FA2H, Fatty acid 2-hydroxylase, Homo sapiens [Q7L5A8]

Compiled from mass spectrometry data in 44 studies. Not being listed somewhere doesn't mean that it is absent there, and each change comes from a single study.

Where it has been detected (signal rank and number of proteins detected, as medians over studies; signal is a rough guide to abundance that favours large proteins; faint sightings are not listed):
  jejunal enteroids: no. 1700 of 6700 (1 study)
  Calu-3 cells: no. 1900 of 7400 (2 studies, 1800 to 2000)
  intestinal organoid monolayers (Homo sapiens with microbial community): no. 2000 of 6300 (1 study)
  Calu-3 cells (Homo sapiens with Severe acute respiratory syndrome coronavirus 2): no. 2400 of 7400 (4 studies, 1800 to 4600)
  Caco-2 cells: no. 2500 of 7100 (2 studies, 670 to 4200)
  intestinal epithelial cell monolayers: no. 2400 of 5500 (1 study)
  enteroids: no. 2700 of 6300 (1 study)
  colon organoids: no. 2900 of 7400 (1 study)
  KM12L4a cells: no. 2800 of 5600 (1 study)
  esophagus: no. 2200 of 3400 (1 study)
  entorhinal cortex: no. 2700 of 4800 (1 study)
  A549-ACE2 cells (Homo sapiens with Severe acute respiratory syndrome-related coronavirus): no. 2900 of 5700 (1 study)
  A549-ACE2 cells: no. 3000 of 5700 (1 study)
  LM3 cells: no. 3000 of 5300 (1 study)
  GP2d cells: no. 3500 of 6200 (1 study)
  substantia nigra: no. 3200 of 5200 (1 study)
  A549-ACE2 cells (Homo sapiens with Severe acute respiratory syndrome coronavirus 2): no. 3400 of 5700 (1 study)
  A549-hACE2 cells: no. 3700 of 6700 (1 study)
  KM12SM cells: no. 3800 of 6700 (1 study)
  A549-hACE2 cells (Homo sapiens with Severe acute respiratory syndrome coronavirus 2): no. 3800 of 6700 (1 study)
  Caco-2 cells (Homo sapiens with Severe acute respiratory syndrome coronavirus 2): no. 4200 of 7400 (1 study)
  HT-29 cells: no. 4800 of 9100 (3 studies, 1500 to 6500)
  KM12C cells: no. 4300 of 6800 (1 study)
  Merkel cell carcinoma xenograft tumor (Homo sapiens with Mus musculus): no. 5600 of 11000 (1 study)
  MDA-MB-468 cells: no. 5700 of 11000 (1 study)
  A549 cells (Homo sapiens with Influenza A virus): no. 5200 of 8800 (2 studies, 5200 to 5300)
  MCF7 cells: no. 5000 of 8000 (3 studies, 3000 to 5700)
  LS180 cells: no. 6000 of 11000 (1 study)
  LS1034 cells: no. 5400 of 7900 (1 study)

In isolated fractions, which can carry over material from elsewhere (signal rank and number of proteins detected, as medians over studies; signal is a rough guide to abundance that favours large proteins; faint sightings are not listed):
  spinal cord, synaptoneurosomes: no. 1100 of 5500 (1 study)

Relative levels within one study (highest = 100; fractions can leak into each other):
  SK-BR-3 cells 100, HCC1937 cells 88, LCC2 cells 71, HCC70 cells 51, down to HCC1187 cells 27
  MDA-MB-468 cells 100, HCC1937 cells 82, MDA-MB-453 cells 73, HCC1599 cells 53, down to BT-549 cells 39
  PF-382 cells 100, P12-ICHIKAWA cells 80, COG-LL-355h cells 16, NALM-16 cells 15, down to DND-41 cells 5

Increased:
  differentiated cells vs stem cells [differentiated epithelial cells of human colon organoids grown in vitro vs stem cells of human colon organoids grown in vitro]: 2.8x (n=3)
  500 nM brequinar (7 days) vs DMSO [human PaTu-8902 pancreatic cancer cells]: 3.6x (n=3)
  5 uM brequinar (7 days) vs DMSO [human PaTu-8902 pancreatic cancer cells]: 4.1x (n=3)
  compound T (48 h) vs DMSO [human PC3 cells]: quantified only in PC3 T (n=3)
  hypoxia vs normoxia, both at pH 7.4 [human SW1222 colorectal cancer cells]: 1.7x (n=3)
  hypoxia vs normoxia, both at pH 6.4 [human SW1222 colorectal cancer cells]: 3.6x (n=3)
  acidic pH 6.4 vs pH 7.4, both in hypoxia [human SW1222 colorectal cancer cells]: 2x (n=3)
  2% DMSO vs N2B27 medium without DMSO [human naive pluripotent stem cells differentiated in 2D culture toward trophectoderm]: 2.4x

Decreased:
  SARS-CoV-2 infection (24 h) vs mock [human Calu-3 cells]: 2.1x (n=3)
  Barrett's esophagus vs normal esophagus [esophageal biopsies from humans]: 2.7x (n=5)
  CB039 (24 h) vs DMSO [human HCT-116 colon cancer cells]: quantified only in DMSO (n=4)
  doxycycline-induced AFG3L2 E408Q vs uninduced (DMSO) [human HEK cells with inducible His-tagged AFG3L2]: 2.1x (n=5)
  squamous cell carcinoma vs adenocarcinoma [early-stage non-small cell lung cancer tumours]: 1.4x (n=32)
  tamoxifen-resistant (TAMR) vs parental, both serum-starved and unstimulated [human MCF7 breast cancer cells]: 2.2x (n=3)
  long-term estrogen-deprived (LTED) cells in their own estrogen-free medium vs parental cells in normal medium [human MCF7 breast cancer cells]: 2x (n=3)
  long-term estrogen deprivation vs parental regular medium [human MCF7 breast cancer cells]: 2.2x (n=3)
  IFN-γ (48 h) vs no IFN-γ, both with negative control siRNA [human NCI-H1944 lung adenocarcinoma cells]: 1.5x (n=3)
  IFN-γ (48 h) vs no IFN-γ, both with PTP4A1 siRNA [human NCI-H1944 lung adenocarcinoma cells]: 1.5x (n=3)

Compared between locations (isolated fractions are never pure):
  isolated cerebral vessels vs bulk cortical tissue [cortical brain tissue of healthy adult humans]: 2.8x higher (n=4)
  ductal organoids vs exocrine tissue [Homo sapiens]: quantified only in Ductal organoids (n=2)